# DUF3276 family protein (BT_4590), Bacteroides thetaiotaomicron

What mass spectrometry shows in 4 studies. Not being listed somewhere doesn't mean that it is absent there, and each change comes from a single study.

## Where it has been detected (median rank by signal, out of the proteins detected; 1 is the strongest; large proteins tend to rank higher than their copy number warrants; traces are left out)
cultured cells (Bacteroides thetaiotaomicron with Agathobacter rectalis); no. 630 of 2000 (1 study)
cultured cells; no. 720 of 1900 (4 studies, 590 to 770)

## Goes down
whole cells of Bacteroides thetaiotaomicron VPI-5482 | BT1221 (G6PDH) deletion vs wild type | 1.6-fold (n=6)